**LPE 16:1**

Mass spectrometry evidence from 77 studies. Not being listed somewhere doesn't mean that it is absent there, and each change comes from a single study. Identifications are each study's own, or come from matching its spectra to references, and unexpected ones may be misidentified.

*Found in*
liver (Mus musculus); 12 studies
blood plasma (Homo sapiens); 4 studies
cerebral cortex (Mus musculus); 4 studies
kidney (Mus musculus); 3 studies
sciatic nerve (Mus musculus); 3 studies
head (Drosophila melanogaster); 2 studies
blood serum (Homo sapiens); 2 studies
feces (Homo sapiens); 2 studies
A549 cells (Homo sapiens); 2 studies
blood plasma (Mus musculus); 2 studies
basal ganglia (Mus musculus); 2 studies
cerebellum (Mus musculus); 2 studies
hippocampus (Mus musculus); 2 studies
medulla (Mus musculus); 2 studies
olfactory bulb (Mus musculus); 2 studies
pons (Mus musculus); 2 studies
cerebrum (Mus musculus); 2 studies
eggs (Aedes albopictus); 1 study
leaf (Arabidopsis thaliana); 1 study
Abram cells (Canis lupus familiaris); 1 study
Angus cells (Canis lupus familiaris); 1 study
Bliley cells (Canis lupus familiaris); 1 study
C2 cells (Canis lupus familiaris); 1 study
CML10C2 cells (Canis lupus familiaris); 1 study
CMT12 cells (Canis lupus familiaris); 1 study
CMT27 cells (Canis lupus familiaris); 1 study
CTAC cells (Canis lupus familiaris); 1 study
Cindy-HSA cells (Canis lupus familiaris); 1 study
D17 cells (Canis lupus familiaris); 1 study
DH82 cells (Canis lupus familiaris); 1 study
HMPOS cells (Canis lupus familiaris); 1 study
Jones cells (Canis lupus familiaris); 1 study
Kinsey cells (Canis lupus familiaris); 1 study
OS24 cells (Canis lupus familiaris); 1 study
OSA8 cells (Canis lupus familiaris); 1 study
PARKS cells (Canis lupus familiaris); 1 study
SB cells (Canis lupus familiaris); 1 study
STSA-1 cells (Canis lupus familiaris); 1 study
Tyler1 cells (Canis lupus familiaris); 1 study
Tyler2 cells (Canis lupus familiaris); 1 study
Yamane cells (Canis lupus familiaris); 1 study
mother bulb (Corydalis yanhusuo); 1 study
son bulb (Corydalis yanhusuo); 1 study
skeletal muscle (Danio rerio); 1 study
HEK293 cells (Homo sapiens); 1 study
Huh-7 Lok cells (Homo sapiens); 1 study
GSC 8-11 cells (Homo sapiens); 1 study
pancreatic cyst fluid (Homo sapiens); 1 study
esophagus (Homo sapiens); 1 study
prostate (Homo sapiens); 1 study
22Rv1 cells (Homo sapiens); 1 study
brain organoids (Homo sapiens); 1 study
adipose stem cells (Homo sapiens); 1 study
HEK293T cells (Homo sapiens); 1 study
A549 cells (Homo sapiens with Rickettsia parkeri); 1 study
hippocampus (Homo sapiens); 1 study
MDA-MB-231 cells (Homo sapiens); 1 study
MCF-7 cells (Homo sapiens); 1 study
T-47D cells (Homo sapiens); 1 study
MIA PaCa-2 cells (Homo sapiens); 1 study
frontal cortex (Homo sapiens); 1 study
blood (Homo sapiens); 1 study
temporal cortex (Brodmann area 38) (Homo sapiens); 1 study
Hep3B cells (Homo sapiens); 1 study
RCC4 cells (Homo sapiens); 1 study
glioblastoma stem cells (Homo sapiens); 1 study
liver (Macaca fascicularis); 1 study
hepatic portal vein serum (Macaca fascicularis); 1 study
heart (Mus musculus); 1 study
adrenal gland (Mus musculus); 1 study
brown adipose tissue (Mus musculus); 1 study
ear skin (Mus musculus); 1 study
small intestine (Mus musculus); 1 study
retina (Mus musculus); 1 study
dorsal root ganglion (Mus musculus); 1 study
epididymal adipose tissue (Mus musculus); 1 study
skeletal muscle (Mus musculus); 1 study
blood serum (Mus musculus); 1 study
bone marrow-derived macrophages (Mus musculus); 1 study
hypothalamus (Mus musculus); 1 study
midbrain (Mus musculus); 1 study
thalamus (Mus musculus); 1 study
macrophages (Mus musculus); 1 study
large intestine contents (Mus musculus); 1 study
large intestine contents (Mus musculus with Eggerthella lenta); 1 study
small intestine contents (Mus musculus); 1 study
small intestine contents (Mus musculus with Eggerthella lenta); 1 study
lung (Mus musculus); 1 study
KPC cells (Mus musculus); 1 study
tumor allograft (Mus musculus); 1 study
colon (Mus musculus); 1 study
liver tumor (Mus musculus); 1 study
CD4+ T cells (Mus musculus); 1 study
spinal cord (Mus musculus); 1 study
CD8+ T cells (Mus musculus); 1 study
spleen (Myotis lucifugus); 1 study
spleen (Myotis lucifugus with Pseudogymnoascus destructans); 1 study
white adipose tissue (Myotis lucifugus); 1 study
blood plasma (Rattus norvegicus); 1 study
distal colon (Rattus norvegicus); 1 study
colon (Rattus norvegicus); 1 study
intestinal neoplasm (Rattus norvegicus); 1 study
cortex (Rattus norvegicus); 1 study
ovary (Rattus norvegicus); 1 study
lung (Rattus norvegicus); 1 study
cultured cells (Trypanosoma brucei brucei); 1 study
cultured cells (Veillonella parvula); 1 study
optic chiasm (Xenopus laevis); 1 study
optic tectum (Xenopus laevis); 1 study
feces (microbial community with Homo sapiens); 1 study

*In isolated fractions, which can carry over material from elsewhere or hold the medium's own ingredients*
frontal cortex, extracellular vesicles (Homo sapiens); 2 studies
HT-29 cells, culture medium (Homo sapiens); 1 study
Caco-2 cells, culture medium (Homo sapiens); 1 study
SK-MEL-28 cells, extracellular vesicles (Homo sapiens); 1 study
skeletal muscle, mitochondria (Mus musculus); 1 study

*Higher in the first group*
deoxycholic acid in drinking water vs plain water, both on chow diet [serum of adult male C57BL/6 mice]: 1.5-fold (n=11)
TLR2 ligand (48 h) vs untreated [bone marrow-derived macrophages from male C57BL/6J mice]: 2-fold (n=4)
TLR7 ligand (48 h) vs untreated [bone marrow-derived macrophages from male C57BL/6J mice]: 3.2-fold (n=4)
TLR9 ligand (48 h) vs untreated [bone marrow-derived macrophages from male C57BL/6J mice]: 3.9-fold (n=4)
TLR7 ligand (24 h) vs untreated [bone marrow-derived macrophages differentiated in culture from C57BL/6J mice]: 2-fold (n=4)
TLR9 ligand (24 h) vs untreated [bone marrow-derived macrophages differentiated in culture from C57BL/6J mice]: 1.9-fold (n=4)
TLR2 ligand (48 h) vs untreated [bone marrow-derived macrophages differentiated in culture from C57BL/6J mice]: 2.3-fold (n=4)
TLR7 ligand (48 h) vs untreated [bone marrow-derived macrophages differentiated in culture from C57BL/6J mice]: 3.4-fold (n=4)
TLR9 ligand (48 h) vs untreated [bone marrow-derived macrophages differentiated in culture from C57BL/6J mice]: 2.8-fold (n=4)
TLR2 ligand (48 h) vs untreated, wild type [bone marrow-derived macrophages from C57BL/6J mice]: 2.7-fold (n=4)
TLR2 ligand (48 h) vs untreated, TRIF knockout [bone marrow-derived macrophages from C57BL/6J mice]: 2.7-fold (n=4)
TLR3 ligand (48 h) vs untreated, TRIF knockout [bone marrow-derived macrophages from C57BL/6J mice]: 2.2-fold (n=4)
TLR4 ligand (48 h) vs untreated, TRIF knockout [bone marrow-derived macrophages from C57BL/6J mice]: 2.4-fold (n=3)
TLR2 ligand (48 h) vs untreated [bone marrow-derived macrophages from C57BL/6J mice]: 2.8-fold (n=4)
TLR7 ligand (48 h) vs untreated [bone marrow-derived macrophages from C57BL/6J mice]: 3-fold (n=4)
TLR9 ligand (48 h) vs untreated [bone marrow-derived macrophages from C57BL/6J mice]: 2.3-fold (n=4)
TLR4 ligand vs untreated [bone marrow-derived macrophages from C57BL/6J mice, wild-type]: 2.3-fold (n=4)
interferon-gamma vs untreated, in IFNAR knockout cells [bone marrow-derived macrophages from C57BL/6J mice, IFNAR knockout]: 1.7-fold (n=4)
TLR4 ligand vs untreated, in IFNAR knockout cells [bone marrow-derived macrophages from C57BL/6J mice, IFNAR knockout]: 1.9-fold (n=4)
TLR4 ligand plus interferon-gamma vs untreated, in IFNAR knockout cells [bone marrow-derived macrophages from C57BL/6J mice, IFNAR knockout]: 1.7-fold (n=4)
aged (112 weeks) vs young (8 weeks) [cerebral cortex of male C57BL/6J mice]: 1.6-fold (n=5)
MMV688776 (0.5 µM, 5 h) vs DMSO [cultured bloodstream-form Trypanosoma brucei brucei strain 427 cells]: 3.7-fold (n=3)
MMV688796 (0.5 µM, 5 h) vs DMSO [cultured bloodstream-form Trypanosoma brucei brucei strain 427 cells]: 7.4-fold (n=3)
MMV688797 (0.5 µM, 5 h) vs DMSO [cultured bloodstream-form Trypanosoma brucei brucei strain 427 cells]: 2.6-fold (n=4)
MMV688958 (0.5 µM, 5 h) vs DMSO [cultured bloodstream-form Trypanosoma brucei brucei strain 427 cells]: 4.8-fold (n=4)
outer layer of 3D spheroid vs 2D monolayer [human HCT 116 colon carcinoma cells]: 2.9-fold (n=4)
intermittent fasting vs ad libitum feeding, in wild-type mice [liver of adult mice]: 2.2-fold (n=4)
intermittent fasting vs ad libitum feeding, in Tbx3 knockout mice [liver of adult mice]: 2.2-fold (n=3)
prostate cancer vs adjacent benign tissue [prostate tissue from prostate cancer patients]: 1.8-fold (n=48)
Alzheimer's disease vs control [postmortem Brodmann area 38 brain tissue of adults]: 1.8-fold (n=10)

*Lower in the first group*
high-fat diet vs control diet, at 16 weeks [blood plasma of male C57BL/6 mice]: 2-fold (n=10)
high-fat diet vs control diet, at 24 weeks [blood plasma of male C57BL/6 mice]: 2.2-fold (n=8)
acetylated LDL preload vs untreated [bone marrow-derived macrophages from male C57BL/6J mice]: 2.2-fold (n=4)
TLR3 ligand (48 h) vs untreated [bone marrow-derived macrophages from male C57BL/6J mice]: 1.7-fold (n=4)
TLR3 ligand (24 h) vs untreated [bone marrow-derived macrophages differentiated in culture from C57BL/6J mice]: 1.6-fold (n=4)
TLR4 ligand (24 h) vs untreated [bone marrow-derived macrophages differentiated in culture from C57BL/6J mice]: 1.5-fold (n=4)
TLR3 ligand (48 h) vs untreated [bone marrow-derived macrophages differentiated in culture from C57BL/6J mice]: 1.9-fold (n=4)
TLR4 ligand (48 h) vs untreated [bone marrow-derived macrophages differentiated in culture from C57BL/6J mice]: 1.6-fold (n=4)
TLR3 ligand vs untreated [bone marrow-derived macrophages from C57BL/6J mice, wild-type]: 1.7-fold (n=4)
high-fat diet vs low-fat diet, in wild type [colon of female mice]: 1.7-fold (n=8)
high-fat diet vs control diet, at 16 weeks [dorsal root ganglia of male C57BL/6 mice]: 1.5-fold (n=10)
esophageal adenocarcinoma vs healthy normal esophagus [esophageal biopsy tissue from patients]: 3.9-fold (n=10)
oleic acid (24 h) vs basal medium, in wild-type PNPLA3 cells [human Hep3B cells expressing wild-type PNPLA3]: 2.7-fold (n=12)
giredestrant plus palbociclib (7 days) vs DMSO [human MCF-7 breast cancer cells]: 1.8-fold (n=4)
db/db diabetic vs db/m control [sciatic nerve of mice]: 1.6-fold (n=10)
maturity period vs expansion period [son bulbs of field-grown Corydalis yanhusuo]: 3.5-fold (n=3)